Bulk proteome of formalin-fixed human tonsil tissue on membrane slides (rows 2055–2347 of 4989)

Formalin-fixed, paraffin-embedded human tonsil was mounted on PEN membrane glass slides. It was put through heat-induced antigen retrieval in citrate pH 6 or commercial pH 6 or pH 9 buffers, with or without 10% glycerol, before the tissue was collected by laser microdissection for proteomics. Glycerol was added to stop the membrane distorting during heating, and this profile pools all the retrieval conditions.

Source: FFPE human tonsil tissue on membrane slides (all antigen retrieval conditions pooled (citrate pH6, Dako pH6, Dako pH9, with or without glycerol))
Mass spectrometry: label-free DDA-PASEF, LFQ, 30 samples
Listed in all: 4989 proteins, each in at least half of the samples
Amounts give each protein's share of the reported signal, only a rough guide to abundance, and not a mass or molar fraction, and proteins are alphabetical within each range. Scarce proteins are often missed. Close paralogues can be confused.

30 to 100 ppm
A0A0G2JMW2
A1BG, Alpha-1B-glycoprotein
AARSD1, Alanyl-tRNA editing protein Aarsd1
ABHD10, Palmitoyl-protein thioesterase ABHD10, mitochondrial
ACAA1, 3-ketoacyl-CoA thiolase, peroxisomal
ACAP1, Arf-GAP with coiled-coil, ANK repeat and PH domain-containing protein 1
ACAP2, Arf-GAP with coiled-coil, ANK repeat and PH domain-containing protein 2
ADA, Adenosine deaminase
ADPRH, ADP-ribosylhydrolase ARH1
AGL, Glycogen debranching enzyme
AGO1/AGO4, Protein argonaute-1
ALDH1L1, Cytosolic 10-formyltetrahydrofolate dehydrogenase
ALOX5, Polyunsaturated fatty acid 5-lipoxygenase
ANKRD13A, Ankyrin repeat domain-containing protein 13A
AP1S2, AP-1 complex subunit sigma-2
AP2A2, AP-2 complex subunit alpha-2
AP2B1, AP-2 complex subunit beta
APOB, Apolipoprotein B-100
APOBEC3C, DNA dC->dU-editing enzyme APOBEC-3C
APOC3, Apolipoprotein C-III
ARAP1, Arf-GAP with Rho-GAP domain, ANK repeat and PH domain-containing protein 1
ARFGAP3, ADP-ribosylation factor GTPase-activating protein 3
ARFGEF2, Brefeldin A-inhibited guanine nucleotide-exchange protein 2
ARHGAP30, Rho GTPase-activating protein 30
ARHGAP9, Rho GTPase-activating protein 9
ARHGEF6, Rho guanine nucleotide exchange factor 6
ARHGEF7, Rho guanine nucleotide exchange factor 7
ATG3, Ubiquitin-like-conjugating enzyme ATG3
ATP13A1, Endoplasmic reticulum transmembrane helix translocase
ATP6V1H, V-type proton ATPase subunit H
B4DLN1, Mitochondrial dicarboxylate carrier
BAG3, BAG family molecular chaperone regulator 3
BRD4, Bromodomain-containing protein 4
BRIX1, Ribosome biogenesis protein BRX1 homolog
BRK1, Protein BRICK1
BZW1, eIF5-mimic protein 2
C1QB, Complement C1q subcomponent subunit B
C1R, Complement C1r subcomponent
C4BPA, C4b-binding protein alpha chain
CA2, Carbonic anhydrase 2
CCDC124, Coiled-coil domain-containing protein 124
CCDC47, PAT complex subunit CCDC47
CCS, Copper chaperone for superoxide dismutase
CDKN2AIP, CDKN2A-interacting protein
CGGBP1, CGG triplet repeat-binding protein 1
CHMP5, Charged multivesicular body protein 5
CHP1, Calcineurin B homologous protein 1
CMA1, Chymase
CMAS, N-acylneuraminate cytidylyltransferase
CNOT1, CCR4-NOT transcription complex subunit 1
CNOT3, CCR4-NOT transcription complex subunit 3
COLGALT1, Procollagen galactosyltransferase 1
COPG2, Coatomer subunit gamma-2
COPS3, COP9 signalosome complex subunit 3
COPS7B, COP9 signalosome complex subunit 7b
CPA3, Mast cell carboxypeptidase A
CPT2, Carnitine O-palmitoyltransferase 2, mitochondrial
CRABP2, Cellular retinoic acid-binding protein 2
CRAT, Carnitine O-acetyltransferase
CXCL13, C-X-C motif chemokine 13
CYFIP1, Cytoplasmic FMR1-interacting protein 1
DAP3, Small ribosomal subunit protein mS29
DDX23, Probable ATP-dependent RNA helicase DDX23
DDX24, ATP-dependent RNA helicase DDX24
DIS3, Exosome complex exonuclease RRP44
DMAP1, DNA methyltransferase 1-associated protein 1
DOCK10, Dedicator of cytokinesis protein 10
DPF2, Zinc finger protein ubi-d4
DPM3, Dolichol-phosphate mannosyltransferase subunit 3
DSC3, Desmocollin-3
DYNLRB1/DYNLRB2, Dynein light chain roadblock-type 1
ECM1, Extracellular matrix protein 1
EIF2B1, Translation initiation factor eIF2B subunit alpha
EIF4G2, Eukaryotic translation initiation factor 4 gamma 2
EML3, Echinoderm microtubule-associated protein-like 3
ENY2, Transcription and mRNA export factor ENY2
EPB41L3, Band 4.1-like protein 3
EPS8L2, Epidermal growth factor receptor kinase substrate 8-like protein 2
EVI2B, Protein EVI2B
EXOSC6, Exosome complex component MTR3
EXOSC7, Exosome complex component RRP42
FAF2, FAS-associated factor 2
FAM98A, Protein FAM98A
FN3KRP, Ketosamine-3-kinase
FNTA, Protein farnesyltransferase/geranylgeranyltransferase type-1 subunit alpha
FTSJ3, pre-rRNA 2'-O-ribose RNA methyltransferase FTSJ3
FUNDC2, FUN14 domain-containing protein 2
G3BP2, Ras GTPase-activating protein-binding protein 2
GAA, Lysosomal alpha-glucosidase
GALT, Galactose-1-phosphate uridylyltransferase
GAPVD1, GTPase-activating protein and VPS9 domain-containing protein 1
GATD1, Glutamine amidotransferase-like class 1 domain-containing protein 1
GATM, Glycine amidinotransferase, mitochondrial
GCA, Grancalcin
GGA2, ADP-ribosylation factor-binding protein GGA2
GIMAP1, GTPase IMAP family member 1
GIPC1, PDZ domain-containing protein GIPC1
GM2A, Ganglioside GM2 activator
GOSR1, Golgi SNAP receptor complex member 1
GOT1, Aspartate aminotransferase, cytoplasmic
GPD1L, Glycerol-3-phosphate dehydrogenase 1-like protein
GYG1, Glycogenin-1
HDHD2, Haloacid dehalogenase-like hydrolase domain-containing protein 2
HGS, Hepatocyte growth factor-regulated tyrosine kinase substrate
HIKESHI, Protein Hikeshi
HMGB3, High mobility group protein B3
HMOX1, Heme oxygenase 1
HRNR, Hornerin
HSDL2, Hydroxysteroid dehydrogenase-like protein 2
HSPA14, Heat shock 70 kDa protein 14
IDH3B, Isocitrate dehydrogenase [NAD] subunit beta, mitochondrial
IFI30, Gamma-interferon-inducible lysosomal thiol reductase
IGBP1, Immunoglobulin-binding protein 1
IKBKG, NF-kappa-B essential modulator
IL18, Interleukin-18
IPO4, Importin-4
IQGAP2, Ras GTPase-activating-like protein IQGAP2
IRF3, Interferon regulatory factor 3
IRF8, Interferon regulatory factor 8
ITGAV, Integrin alpha-V
ITIH4, Inter-alpha-trypsin inhibitor heavy chain H4
JPT1, Jupiter microtubule associated homolog 1
KDM4B, Lysine-specific demethylase 4B
KIN, DNA/RNA-binding protein KIN17
KLKB1, Plasma kallikrein
KPNA3, Importin subunit alpha-4
KPNA4, Importin subunit alpha-3
KRT36, Keratin, type I cuticular Ha6
KYNU, Kynureninase
LAD1, Ladinin-1
LARP1, La-related protein 1
LCP2, Lymphocyte cytosolic protein 2
LGALS3BP, Galectin-3-binding protein
LNPEP, Leucyl-cystinyl aminopeptidase
LSM12, Protein LSM12
LSM14A, Protein LSM14 homolog A
LSM4, U6 snRNA-associated Sm-like protein LSm4
LY75, Lymphocyte antigen 75
LYPD3, Ly6/PLAUR domain-containing protein 3
MAGED2, Melanoma-associated antigen D2
MAP4K1, Mitogen-activated protein kinase kinase kinase kinase 1
MAVS, Mitochondrial antiviral-signaling protein
MEAF6, Chromatin modification-related protein MEAF6
MFF, Mitochondrial fission factor
MFGE8, Lactadherin
MRPS14, Small ribosomal subunit protein uS14m
MRPS23, Small ribosomal subunit protein mS23
MTMR1, Phosphatidylinositol-3-phosphate phosphatase MTMR1
MYLK, Myosin light chain kinase, smooth muscle
MYOF, Myoferlin
NAA15, N-alpha-acetyltransferase 15, NatA auxiliary subunit
NBAS, NBAS subunit of NRZ tethering complex
NCBP1, Nuclear cap-binding protein subunit 1
NCF4, Neutrophil cytosol factor 4
NCOA5, Nuclear receptor coactivator 5
NDUFB5, NADH dehydrogenase [ubiquinone] 1 beta subcomplex subunit 5, mitochondrial
NDUFS7, NADH dehydrogenase [ubiquinone] iron-sulfur protein 7, mitochondrial
NEDD8, Ubiquitin-like protein NEDD8
NFATC2IP, NFATC2-interacting protein
NIT1, Deaminated glutathione amidase
NMES1, Normal mucosa of esophagus-specific gene 1 protein
NNMT, Nicotinamide N-methyltransferase
NOSIP, Nitric oxide synthase-interacting protein
NPC2, NPC intracellular cholesterol transporter 2
NPLOC4, Nuclear protein localization protein 4 homolog
NRDC, Nardilysin
NTPCR, Cancer-related nucleoside-triphosphatase
NUCB2, Nucleobindin-2
NUDCD3, NudC domain-containing protein 3
NUP133, Nuclear pore complex protein Nup133
NUP153, Nuclear pore complex protein Nup153
NUP155, Nuclear pore complex protein Nup155
NUP205, Nuclear pore complex protein Nup205
NUP214, Nuclear pore complex protein Nup214
NUP88, Nuclear pore complex protein Nup88
OGT, UDP-N-acetylglucosamine--peptide N-acetylglucosaminyltransferase 110 kDa subunit
OSBPL11, Oxysterol-binding protein-related protein 11
PAPLN, Papilin
PBXIP1, Pre-B-cell leukemia transcription factor-interacting protein 1
PDIA5, Protein disulfide-isomerase A5
PECAM1, Platelet endothelial cell adhesion molecule
PGAM5, Serine/threonine-protein phosphatase PGAM5, mitochondrial
PIH1D1, PIH1 domain-containing protein 1
PLXNB2, Plexin-B2
POF1B, Protein POF1B
POLR1A, DNA-directed RNA polymerase I subunit RPA1
POLR2E, DNA-directed RNA polymerases I, II, and III subunit RPABC1
POLR2H, DNA-directed RNA polymerases I, II, and III subunit RPABC3
POU2F1/POU2F3, POU domain, class 2, transcription factor 1
PPP1R9B, Neurabin-2
PRKAA1, 5'-AMP-activated protein kinase catalytic subunit alpha-1
PRMT5, Protein arginine N-methyltransferase 5
PRNP, Major prion protein
PRPF3, U4/U6 small nuclear ribonucleoprotein Prp3
PRPF38A, Pre-mRNA-splicing factor 38A
PSMB5, Proteasome subunit beta type-5
PSMB7, Proteasome subunit beta type-7
PSMD10, 26S proteasome non-ATPase regulatory subunit 10
PTPN7, Tyrosine-protein phosphatase non-receptor type 7
PTRHD1, Putative peptidyl-tRNA hydrolase PTRHD1
QDPR, Dihydropteridine reductase
RABGAP1, Rab GTPase-activating protein 1
RAP1GDS1, Rap1 GTPase-GDP dissociation stimulator 1
RBM10, RNA-binding protein 10
RBM42, RNA-binding protein 42
RBP5, Retinol-binding protein 5
RCN1, Reticulocalbin-1
RETREG3, Reticulophagy regulator 3
RFC2, Replication factor C subunit 2
RIC8A, Chaperone Ric-8A
RIOX1, Ribosomal oxygenase 1
RNASEH2A, Ribonuclease H2 subunit A
RNF20, E3 ubiquitin-protein ligase BRE1A
RPL38, Large ribosomal subunit protein eL38
RPLP1, Large ribosomal subunit protein P1
RRAS2, Ras-related protein R-Ras2
RRM1, Ribonucleoside-diphosphate reductase large subunit
RRP12, RRP12-like protein
RUFY1, RUN and FYVE domain-containing protein 1
SAMM50, Sorting and assembly machinery component 50 homolog
SARS2, Serine--tRNA ligase, mitochondrial
SCYL1, N-terminal kinase-like protein
SDCBP, Syntenin-1
SDR39U1, Epimerase family protein SDR39U1
SEC24A, Protein transport protein Sec24A
SEC24D, Protein transport protein Sec24D
SEH1L, Nucleoporin SEH1
SEL1L, Protein sel-1 homolog 1
SEPTIN11, Septin-11
SH3GL1, Endophilin-A2
SH3GLB1, Endophilin-B1
SH3GLB2, Endophilin-B2
SIN3A, Paired amphipathic helix protein Sin3a
SLC25A1, Tricarboxylate transport protein, mitochondrial
SLC25A11, Mitochondrial 2-oxoglutarate/malate carrier protein
SLC25A13, Electrogenic aspartate/glutamate antiporter SLC25A13, mitochondrial
SLC3A2, Amino acid transporter heavy chain SLC3A2
SMARCB1, SWI/SNF-related matrix-associated actin-dependent regulator of chromatin subfamily B member 1
SMCHD1, Structural maintenance of chromosomes flexible hinge domain-containing protein 1
SNX6, Sorting nexin-6
STAU1, Double-stranded RNA-binding protein Staufen homolog 1
STIM1, Stromal interaction molecule 1
STK3, Serine/threonine-protein kinase 3
STK39, STE20/SPS1-related proline-alanine-rich protein kinase
STT3B, Dolichyl-diphosphooligosaccharide--protein glycosyltransferase subunit STT3B
STX4, Syntaxin-4
STXBP3, Syntaxin-binding protein 3
SUMF2, Inactive C-alpha-formylglycine-generating enzyme 2
SYNE2, Nesprin-2
SYNGR2, Synaptogyrin-2
SYNPO2, Synaptopodin-2
THEMIS2, Protein THEMIS2
THYN1, Thymocyte nuclear protein 1
TICAM2/TMED7, TIR domain-containing adapter molecule 2
TIGAR, Fructose-2,6-bisphosphatase TIGAR
TIMM50, Mitochondrial import inner membrane translocase subunit TIM50
TLE3, Transducin-like enhancer protein 3
TLN2, Talin-2
TMEM214, Transmembrane protein 214
TMX3, Protein disulfide-isomerase TMX3
TNFAIP8, Tumor necrosis factor alpha-induced protein 8
TOR4A, Torsin-4A
TRAPPC3, Trafficking protein particle complex subunit 3
TRAPPC8, Trafficking protein particle complex subunit 8
TRIM21, E3 ubiquitin-protein ligase TRIM21
TSC22D4, TSC22 domain family protein 4
TTR, Transthyretin
TXLNA, Alpha-taxilin
UBA7, Ubiquitin-like modifier-activating enzyme 7
UBE2G1, Ubiquitin-conjugating enzyme E2 G1
UBLCP1, Ubiquitin-like domain-containing CTD phosphatase 1
UNC13D, Protein unc-13 homolog D
UQCRH, Cytochrome b-c1 complex subunit 6, mitochondrial
USP10, Ubiquitin carboxyl-terminal hydrolase 10
USP8, Ubiquitin carboxyl-terminal hydrolase 8
USP9X, Ubiquitin carboxyl-terminal hydrolase 9X
VAPB, Vesicle-associated membrane protein-associated protein B/C
VDAC3, Non-selective voltage-gated ion channel VDAC3
VPS16, Vacuolar protein sorting-associated protein 16 homolog
VWA1, von Willebrand factor A domain-containing protein 1
WASHC2A, WASH complex subunit 2A
WBP11, WW domain-binding protein 11
WDFY1, WD repeat and FYVE domain-containing protein 1
WDR18, WD repeat-containing protein 18
WTAP, Pre-mRNA-splicing regulator WTAP
XRCC1, DNA repair protein XRCC1
YAP1, Transcriptional coactivator YAP1
YBX3, Y-box-binding protein 3
YY1, Transcriptional repressor protein YY1
ZAP70, Tyrosine-protein kinase ZAP-70
ZFP36L1, mRNA decay activator protein ZFP36L1
ZHX2, Zinc fingers and homeoboxes protein 2
ZNF326, DBIRD complex subunit ZNF326